**C-C motif chemokine 20 (Ccl20), Mus musculus**

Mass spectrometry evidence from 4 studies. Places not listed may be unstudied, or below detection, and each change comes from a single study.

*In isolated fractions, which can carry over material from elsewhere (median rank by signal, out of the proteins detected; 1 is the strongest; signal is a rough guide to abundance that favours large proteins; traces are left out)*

keratinocytes, culture medium	#53 of 330 (1 study)
prostate organoids, culture medium	#84 of 310 (1 study)
pancreatic cancer cell lines, culture medium	#130 of 650 (1 study)

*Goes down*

conditioned medium of cultured pancreatic cancer cells derived from KPCP mouse tumors; BB94 vs DMSO: 1.5× (n=3)